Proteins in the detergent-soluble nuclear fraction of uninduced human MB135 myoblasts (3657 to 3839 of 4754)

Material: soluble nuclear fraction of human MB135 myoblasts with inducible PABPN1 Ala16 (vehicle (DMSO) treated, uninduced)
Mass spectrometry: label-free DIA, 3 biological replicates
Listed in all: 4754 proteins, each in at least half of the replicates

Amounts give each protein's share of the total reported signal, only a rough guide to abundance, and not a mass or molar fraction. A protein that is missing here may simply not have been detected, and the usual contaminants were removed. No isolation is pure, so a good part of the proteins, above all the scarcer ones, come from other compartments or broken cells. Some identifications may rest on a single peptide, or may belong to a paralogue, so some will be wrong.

TDRD3 (Tudor domain-containing protein 3) [Q9H7E2]: 7.7 ppm, usual location: cytoplasm and nucleus; EMC7 (Endoplasmic reticulum membrane protein complex subunit 7) [Q9NPA0]: 7.7 ppm, usual location: endoplasmic reticulum; HIKESHI (Protein Hikeshi) [Q53FT3]: 7.6 ppm, usual location: cytoplasm and cytosol; HECTD1 (E3 ubiquitin-protein ligase HECTD1) [Q9ULT8]: 7.6 ppm; EML4 (Echinoderm microtubule-associated protein-like 4) [Q9HC35]: 7.6 ppm, usual location: cytoplasm and cytoskeleton; RABGAP1 (Rab GTPase-activating protein 1) [Q9Y3P9]: 7.6 ppm, usual location: cytoplasm and cytosol; EML3 (Echinoderm microtubule-associated protein-like 3) [Q32P44]: 7.6 ppm, usual location: cytoplasm and cytoskeleton; MFF (Mitochondrial fission factor) [Q9GZY8]: 7.6 ppm, usual location: mitochondrion and peroxisome; POLD2 (DNA polymerase delta subunit 2) [P49005]: 7.6 ppm, usual location: nucleus; SERPINB8 (Serpin B8) [P50452]: 7.6 ppm, usual location: cytoplasm; GSK3A (Glycogen synthase kinase-3 alpha) [P49840]: 7.6 ppm; MAP2K1 (Dual specificity mitogen-activated protein kinase kinase 1) [Q02750]: 7.6 ppm, usual location: cytoplasm and cytoskeleton; LPCAT4 (Lysophospholipid acyltransferase LPCAT4) [Q643R3]: 7.6 ppm, usual location: endoplasmic reticulum; DDX20 (Probable ATP-dependent RNA helicase DDX20) [Q9UHI6]: 7.6 ppm, usual location: cytoplasm and nucleus.
ZCCHC10 (Zinc finger CCHC domain-containing protein 10) [Q8TBK6]: 7.6 ppm; NIPSNAP3A (Protein NipSnap homolog 3A) [Q9UFN0]: 7.6 ppm, usual location: cytoplasm and cytosol; GOLIM4 (Golgi integral membrane protein 4) [O00461]: 7.6 ppm, usual location: Golgi and endosome membrane; RNF169 (E3 ubiquitin-protein ligase RNF169) [Q8NCN4]: 7.6 ppm, usual location: chromosome and nucleus; TMEM63B (Mechanosensitive cation channel TMEM63B) [Q5T3F8]: 7.5 ppm, usual location: cell membrane and endoplasmic reticulum; SCD5 (Stearoyl-CoA desaturase 5) [Q86SK9]: 7.5 ppm, usual location: endoplasmic reticulum; PTPA (Serine/threonine-protein phosphatase 2A activator) [Q15257]: 7.5 ppm, usual location: cytoplasm and nucleus; CDK5RAP2 (CDK5 regulatory subunit-associated protein 2) [Q96SN8]: 7.5 ppm, usual location: cytoplasm and cytoskeleton; EPG5 (Ectopic P granules protein 5 homolog) [Q9HCE0]: 7.5 ppm, usual location: cytoplasm and perinuclear region; RGPD1/RGPD2 (RANBP2-like and GRIP domain-containing protein 1) [P0DJD0]: 7.5 ppm; WDR55 (WD repeat-containing protein 55) [Q9H6Y2]: 7.5 ppm, usual location: nucleus and nucleolus; POLR2I (DNA-directed RNA polymerase II subunit RPB9) [P36954]: 7.5 ppm, usual location: nucleus and nucleolus; RAF1/ARAF (RAF proto-oncogene serine/threonine-protein kinase) [P04049]: 7.5 ppm, usual location: cytoplasm and cell membrane; ANAPC2 (Anaphase-promoting complex subunit 2) [Q9UJX6]: 7.5 ppm.
ANKS1B (Ankyrin repeat and sterile alpha motif domain-containing protein 1B) [Q7Z6G8]: 7.4 ppm, usual location: cytoplasm and nucleus; LGMN (Legumain) [Q99538]: 7.4 ppm, usual location: lysosome; DLG5 (Disks large homolog 5) [Q8TDM6]: 7.4 ppm, usual location: cell junction and cell membrane; CASP7 (Caspase-7) [P55210]: 7.4 ppm, usual location: cytoplasm and cytosol; HELLS (Lymphoid-specific helicase) [Q9NRZ9]: 7.4 ppm, usual location: nucleus; CDKAL1 (Threonylcarbamoyladenosine tRNA methylthiotransferase) [Q5VV42]: 7.4 ppm, usual location: endoplasmic reticulum; AP1S2 (AP-1 complex subunit sigma-2) [P56377]: 7.4 ppm, usual location: Golgi and cytoplasmic vesicle membrane; ASNS (Asparagine synthetase [glutamine-hydrolyzing]) [P08243]: 7.4 ppm; BROX (BRO1 domain-containing protein BROX) [Q5VW32]: 7.4 ppm, usual location: nucleus; BCL2L1 (Bcl-2-like protein 1) [Q07817]: 7.4 ppm, usual location: mitochondrion and cytoplasmic vesicle; RPL22L1 (Ribosomal protein eL22-like) [Q6P5R6]: 7.4 ppm; ADI1 (Acireductone dioxygenase) [Q9BV57]: 7.3 ppm, usual location: cytoplasm and nucleus; RNF20 (E3 ubiquitin-protein ligase BRE1A) [Q5VTR2]: 7.3 ppm, usual location: nucleus; MRFAP1 (MORF4 family-associated protein 1) [Q9Y605]: 7.3 ppm, usual location: nucleus and cytoplasm.
TIMM21 (Mitochondrial import inner membrane translocase subunit Tim21) [Q9BVV7]: 7.3 ppm, usual location: mitochondrion; ZNF384 (Zinc finger protein 384) [Q8TF68]: 7.3 ppm, usual location: nucleus; PRRC1 (Protein PRRC1) [Q96M27]: 7.3 ppm, usual location: Golgi and cytoplasm; CORO2B (Coronin-2B) [Q9UQ03]: 7.3 ppm, usual location: cytoplasm and cytoskeleton; PTPN23 (Tyrosine-protein phosphatase non-receptor type 23) [Q9H3S7]: 7.3 ppm, usual location: nucleus and cytoplasm; WDR11 (WD repeat-containing protein 11) [Q9BZH6]: 7.3 ppm, usual location: cytoplasm and cytoskeleton; ATG4B (Cysteine protease ATG4B) [Q9Y4P1]: 7.2 ppm, usual location: cytoplasm and cytosol; WASHC4 (WASH complex subunit 4) [Q2M389]: 7.2 ppm, usual location: early endosome; UBAC2 (Ubiquitin-associated domain-containing protein 2) [Q8NBM4]: 7.2 ppm, usual location: endoplasmic reticulum; KDM5B (Lysine-specific demethylase 5B) [Q9UGL1]: 7.2 ppm, usual location: nucleus; EXOC5 (Exocyst complex component 5) [O00471]: 7.2 ppm, usual location: cytoplasm and midbody; TTC1 (Tetratricopeptide repeat protein 1) [Q99614]: 7.2 ppm; TDP1 (Tyrosyl-DNA phosphodiesterase 1) [Q9NUW8]: 7.2 ppm, usual location: nucleus and cytoplasm; ACP2 (Lysosomal acid phosphatase) [P11117]: 7.2 ppm, usual location: lysosome.
CMTR1 (Cap-specific mRNA (nucleoside-2'-O-)-methyltransferase 1) [Q8N1G2]: 7.2 ppm, usual location: nucleus; NME7 (Nucleoside diphosphate kinase homolog 7) [Q9Y5B8]: 7.2 ppm, usual location: cytoplasm and cytoskeleton; WRAP53 (Telomerase Cajal body protein 1) [Q9BUR4]: 7.2 ppm, usual location: nucleus and cajal body; ELP1 (Elongator complex protein 1) [O95163]: 7.2 ppm, usual location: cytoplasm and nucleus; SHOC2 (Leucine-rich repeat protein SHOC-2) [Q9UQ13]: 7.2 ppm, usual location: cytoplasm and nucleus; ATG3 (Ubiquitin-like-conjugating enzyme ATG3) [Q9NT62]: 7.2 ppm, usual location: cytoplasm; DDX60L (Probable ATP-dependent RNA helicase DDX60-like) [Q5H9U9]: 7.2 ppm; VAMP8 (Vesicle-associated membrane protein 8) [Q9BV40]: 7.2 ppm, usual location: lysosome and early endosome membrane; ARHGAP23 (Rho GTPase-activating protein 23) [Q9P227]: 7.2 ppm; SEC23B (Protein transport protein Sec23B) [Q15437]: 7.2 ppm, usual location: cytoplasmic vesicle and copii-coated vesicle membrane; MAGED1 (Melanoma-associated antigen D1) [Q9Y5V3]: 7.1 ppm, usual location: cytoplasm and cell membrane; KANSL1 (KAT8 regulatory NSL complex subunit 1) [Q7Z3B3]: 7.1 ppm, usual location: nucleus and chromosome; CTSC (Dipeptidyl peptidase 1) [P53634]: 7.1 ppm, usual location: lysosome; GALNS (N-acetylgalactosamine-6-sulfatase) [P34059]: 7.1 ppm, usual location: lysosome.
RHEB (GTP-binding protein Rheb) [Q15382]: 7.1 ppm, usual location: endomembrane system and lysosome; TRNT1 (CCA tRNA nucleotidyltransferase 1, mitochondrial) [Q96Q11]: 7.1 ppm, usual location: mitochondrion and cytoplasm; PGM3 (Phosphoacetylglucosamine mutase) [O95394]: 7 ppm; LIPA (Lysosomal acid lipase/cholesteryl ester hydrolase) [P38571]: 7 ppm, usual location: lysosome; UBE2S (Ubiquitin-conjugating enzyme E2 S) [Q16763]: 7 ppm; RXRB (Retinoic acid receptor RXR-beta) [P28702]: 7 ppm, usual location: nucleus and cytoplasm; PPP2R5E (Serine/threonine-protein phosphatase 2A 56 kDa regulatory subunit epsilon isoform) [Q16537]: 7 ppm, usual location: cytoplasm; UBE3C (Ubiquitin-protein ligase E3C) [Q15386]: 7 ppm; SARDH (Sarcosine dehydrogenase, mitochondrial) [Q9UL12]: 7 ppm, usual location: mitochondrion; SDC4 (Syndecan-4) [P31431]: 7 ppm, usual location: membrane and secreted; SNX4 (Sorting nexin-4) [O95219]: 7 ppm, usual location: early endosome membrane; MRPL41 (Large ribosomal subunit protein mL41) [Q8IXM3]: 7 ppm, usual location: mitochondrion; TACC3 (Transforming acidic coiled-coil-containing protein 3) [Q9Y6A5]: 7 ppm, usual location: cytoplasm and cytoskeleton; RTN3 (Reticulon-3) [O95197]: 6.9 ppm, usual location: endoplasmic reticulum and Golgi.
SPC24 (Kinetochore protein Spc24) [Q8NBT2]: 6.9 ppm, usual location: nucleus and chromosome; SLC9A1 (Sodium/hydrogen exchanger 1) [P19634]: 6.9 ppm, usual location: cell membrane and basolateral cell membrane; APTX (Aprataxin) [Q7Z2E3]: 6.9 ppm, usual location: nucleus and nucleoplasm; IKBKB (Inhibitor of nuclear factor kappa-B kinase subunit beta) [O14920]: 6.9 ppm, usual location: cytoplasm and nucleus; NCOA6 (Nuclear receptor coactivator 6) [Q14686]: 6.9 ppm, usual location: nucleus; COX20 (Cytochrome c oxidase assembly protein COX20, mitochondrial) [Q5RI15]: 6.9 ppm, usual location: mitochondrion; WDHD1 (WD repeat and HMG-box DNA-binding protein 1) [O75717]: 6.9 ppm, usual location: nucleus and nucleoplasm; UBLCP1 (Ubiquitin-like domain-containing CTD phosphatase 1) [Q8WVY7]: 6.9 ppm, usual location: nucleus; STX5 (Syntaxin-5) [Q13190]: 6.9 ppm, usual location: endoplasmic reticulum and Golgi; DCAKD (Dephospho-CoA kinase domain-containing protein) [Q8WVC6]: 6.9 ppm; LOXL1 (Lysyl oxidase homolog 1) [Q08397]: 6.9 ppm, usual location: secreted and extracellular space; SYNJ2BP (Synaptojanin-2-binding protein) [P57105]: 6.9 ppm, usual location: mitochondrion; AKR1C1 (Aldo-keto reductase family 1 member C1) [Q04828]: 6.9 ppm, usual location: cytoplasm and cytosol; ARID4A (AT-rich interactive domain-containing protein 4A) [P29374]: 6.9 ppm, usual location: nucleus.
SORD (Sorbitol dehydrogenase) [Q00796]: 6.9 ppm, usual location: mitochondrion and cell projection; PPP1R2/PPP1R2B (Protein phosphatase inhibitor 2) [P41236]: 6.9 ppm; TRIM32 (E3 ubiquitin-protein ligase TRIM32) [Q13049]: 6.9 ppm, usual location: cytoplasm and mitochondrion; UBE2D1/UBE2D3/UBE2D2/… (Ubiquitin-conjugating enzyme E2 D1) [P51668]: 6.9 ppm, usual location: cytoplasm; PDP1 ([Pyruvate dehydrogenase [acetyl-transferring]]-phosphatase 1, mitochondrial) [Q9P0J1]: 6.8 ppm, usual location: mitochondrion; OSBPL10 (Oxysterol-binding protein-related protein 10) [Q9BXB5]: 6.8 ppm, usual location: cytoplasm and cytoskeleton; GBF1 (Golgi-specific brefeldin A-resistance guanine nucleotide exchange factor 1) [Q92538]: 6.8 ppm, usual location: Golgi and endoplasmic reticulum; BICRA (BRD4-interacting chromatin-remodeling complex-associated protein) [Q9NZM4]: 6.8 ppm, usual location: nucleus; ATF2 (Cyclic AMP-dependent transcription factor ATF-2) [P15336]: 6.8 ppm, usual location: nucleus and cytoplasm; CAPG (Macrophage-capping protein) [P40121]: 6.8 ppm, usual location: nucleus and cytoplasm; UQCC1 (Ubiquinol-cytochrome c reductase complex assembly factor 1) [Q9NVA1]: 6.8 ppm, usual location: mitochondrion and cytoplasmic vesicle; RPP14 (Ribonuclease P protein subunit p14) [O95059]: 6.8 ppm, usual location: nucleus and nucleolus; BLM (RecQ-like DNA helicase BLM) [P54132]: 6.8 ppm, usual location: nucleus; NPTX2 (Neuronal pentraxin-2) [P47972]: 6.8 ppm, usual location: secreted.
LTN1 (E3 ubiquitin-protein ligase listerin) [O94822]: 6.8 ppm, usual location: cytoplasm and cytosol; EXOG (Nuclease EXOG, mitochondrial) [Q9Y2C4]: 6.8 ppm, usual location: mitochondrion; QNG1 (Queuosine 5'-phosphate N-glycosylase/hydrolase) [Q5T6V5]: 6.8 ppm; SLC39A13 (Zinc transporter ZIP13) [Q96H72]: 6.8 ppm, usual location: Golgi and cytoplasmic vesicle membrane; ANKRD17/ANKHD1 (Ankyrin repeat domain-containing protein 17) [O75179]: 6.8 ppm, usual location: cytoplasm and nucleus; PLS1 (Plastin-1) [Q14651]: 6.8 ppm, usual location: cytoplasm and cell projection; RPTOR (Regulatory-associated protein of mTOR) [Q8N122]: 6.8 ppm, usual location: lysosome and cytoplasm; ARID4B (AT-rich interactive domain-containing protein 4B) [Q4LE39]: 6.8 ppm, usual location: nucleus and cytoplasm; ADAMTSL4 (ADAMTS-like protein 4) [Q6UY14]: 6.8 ppm, usual location: secreted and extracellular space; MEMO1 (Protein MEMO1) [Q9Y316]: 6.7 ppm; SUGP1 (SURP and G-patch domain-containing protein 1) [Q8IWZ8]: 6.7 ppm, usual location: nucleus; ZFHX3 (Zinc finger homeobox protein 3) [Q15911]: 6.7 ppm, usual location: nucleus and cytoplasm; PIK3C2A (Phosphatidylinositol 4-phosphate 3-kinase C2 domain-containing subunit alpha) [O00443]: 6.7 ppm, usual location: cell membrane and cytoplasmic vesicle; ZBTB38 (Zinc finger and BTB domain-containing protein 38) [Q8NAP3]: 6.7 ppm, usual location: nucleus and chromosome.
PIGT (GPI-anchor transamidase component PIGT) [Q969N2]: 6.7 ppm, usual location: endoplasmic reticulum; MT-ND3 (NADH-ubiquinone oxidoreductase chain 3) [P03897]: 6.7 ppm, usual location: mitochondrion; SUPT20H (Transcription factor SPT20 homolog) [Q8NEM7]: 6.7 ppm, usual location: nucleus; TTC14 (Tetratricopeptide repeat protein 14) [Q96N46]: 6.7 ppm; NCAPG (Condensin complex subunit 3) [Q9BPX3]: 6.7 ppm, usual location: nucleus and cytoplasm; CNOT7 (CCR4-NOT transcription complex subunit 7) [Q9UIV1]: 6.7 ppm, usual location: nucleus and cytoplasm; ADK (Adenosine kinase) [P55263]: 6.7 ppm, usual location: nucleus and cytoplasm; LYZ (Lysozyme C) [P61626]: 6.7 ppm, usual location: secreted; ICMT (Protein-S-isoprenylcysteine O-methyltransferase) [O60725]: 6.7 ppm, usual location: endoplasmic reticulum; GMPR2 (GMP reductase 2) [Q9P2T1]: 6.7 ppm; PDXP (Chronophin) [Q96GD0]: 6.7 ppm, usual location: cytoplasm and cytosol; LIMS3/LIMS4 (LIM and senescent cell antigen-like-containing domain protein 3) [P0CW19]: 6.7 ppm, usual location: cytoplasm; MSH3 (DNA mismatch repair protein Msh3) [P20585]: 6.7 ppm; ARNT (Aryl hydrocarbon receptor nuclear translocator) [P27540]: 6.7 ppm, usual location: nucleus.
CHCHD1 (Small ribosomal subunit protein mS37) [Q96BP2]: 6.7 ppm, usual location: mitochondrion and nucleus; PI4K2A (Phosphatidylinositol 4-kinase type 2-alpha) [Q9BTU6]: 6.7 ppm, usual location: Golgi and membrane raft; LOXL2 (Lysyl oxidase homolog 2) [Q9Y4K0]: 6.7 ppm, usual location: secreted and extracellular space; NCAPD2 (Condensin complex subunit 1) [Q15021]: 6.6 ppm, usual location: nucleus and cytoplasm; PTPRA (Receptor-type tyrosine-protein phosphatase alpha) [P18433]: 6.6 ppm, usual location: cell membrane and cell junction; NEDD1 (Protein NEDD1) [Q8NHV4]: 6.6 ppm, usual location: cytoplasm and cytoskeleton; ENPP4 (Bis(5'-adenosyl)-triphosphatase ENPP4) [Q9Y6X5]: 6.6 ppm, usual location: cell membrane; NT5DC2 (5'-nucleotidase domain-containing protein 2) [Q9H857]: 6.6 ppm, usual location: cytoplasm; GOLGA2 (Golgin subfamily A member 2) [Q08379]: 6.6 ppm, usual location: Golgi and endoplasmic reticulum; SRBD1 (S1 RNA-binding domain-containing protein 1) [Q8N5C6]: 6.6 ppm; POU2F1 (POU domain, class 2, transcription factor 1) [P14859]: 6.6 ppm, usual location: nucleus; ABR (Active breakpoint cluster region-related protein) [Q12979]: 6.6 ppm, usual location: cell projection and dendritic spine; MAPK14 (Mitogen-activated protein kinase 14) [Q16539]: 6.6 ppm, usual location: cytoplasm and nucleus; RANBP3 (Ran-binding protein 3) [Q9H6Z4]: 6.6 ppm, usual location: cytoplasm and nucleus.
EEF1E1 (Eukaryotic translation elongation factor 1 epsilon-1) [O43324]: 6.5 ppm, usual location: cytoplasm and cytosol; WDR24 (GATOR2 complex protein WDR24) [Q96S15]: 6.5 ppm, usual location: lysosome; TCF25 (Ribosome quality control complex subunit TCF25) [Q9BQ70]: 6.5 ppm, usual location: nucleus and cytoplasm; GEMIN8 (Gem-associated protein 8) [Q9NWZ8]: 6.5 ppm, usual location: nucleus and gem; ENG (Endoglin) [P17813]: 6.5 ppm, usual location: cell membrane; FANCG (Fanconi anemia group G protein) [O15287]: 6.5 ppm, usual location: nucleus and cytoplasm; PRKAA1 (5'-AMP-activated protein kinase catalytic subunit alpha-1) [Q13131]: 6.5 ppm, usual location: cytoplasm and nucleus; NCAPH (Condensin complex subunit 2) [Q15003]: 6.5 ppm, usual location: nucleus and cytoplasm; ADSL (Adenylosuccinate lyase) [P30566]: 6.5 ppm; SLC27A4 (Long-chain fatty acid transport protein 4) [Q6P1M0]: 6.5 ppm, usual location: endoplasmic reticulum; MRPS14 (Small ribosomal subunit protein uS14m) [O60783]: 6.5 ppm, usual location: mitochondrion; ZNF830 (Zinc finger protein 830) [Q96NB3]: 6.5 ppm, usual location: nucleus and chromosome; LRCH4 (Leucine-rich repeat and calponin homology domain-containing protein 4) [O75427]: 6.5 ppm, usual location: cell membrane; REXO2 (Oligoribonuclease, mitochondrial) [Q9Y3B8]: 6.5 ppm, usual location: mitochondrion and cytoplasm.
GAS6 (Growth arrest-specific protein 6) [Q14393]: 6.5 ppm, usual location: secreted; KLF12 (Krueppel-like factor 12) [Q9Y4X4]: 6.5 ppm, usual location: nucleus; GSE1 (Genetic suppressor element 1) [Q14687]: 6.4 ppm; NEDD8 (Ubiquitin-like protein NEDD8) [Q15843]: 6.4 ppm, usual location: nucleus; VRK3 (Serine/threonine-protein kinase VRK3) [Q8IV63]: 6.4 ppm, usual location: nucleus and cytoplasm; TMEM192 (Transmembrane protein 192) [Q8IY95]: 6.4 ppm, usual location: lysosome and late endosome; HMG20B (SWI/SNF-related matrix-associated actin-dependent regulator of chromatin subfamily E member 1-related) [Q9P0W2]: 6.4 ppm, usual location: nucleus and chromosome; ZNF579 (Zinc finger protein 579) [Q8NAF0]: 6.4 ppm, usual location: nucleus; SEPTIN10 (Septin-10) [Q9P0V9]: 6.4 ppm, usual location: cytoplasm and cytoskeleton; CHRAC1 (Chromatin accessibility complex protein 1) [Q9NRG0]: 6.4 ppm, usual location: nucleus; IQGAP3 (Ras GTPase-activating-like protein IQGAP3) [Q86VI3]: 6.4 ppm; XPO7 (Exportin-7) [Q9UIA9]: 6.4 ppm, usual location: cytoplasm and nucleus; TBC1D10B (TBC1 domain family member 10B) [Q4KMP7]: 6.4 ppm, usual location: cytoplasm and cell membrane; IRF2BP2 (Interferon regulatory factor 2-binding protein 2) [Q7Z5L9]: 6.4 ppm, usual location: cytoplasm and nucleus.
PHF21A (PHD finger protein 21A) [Q96BD5]: 6.3 ppm, usual location: nucleus.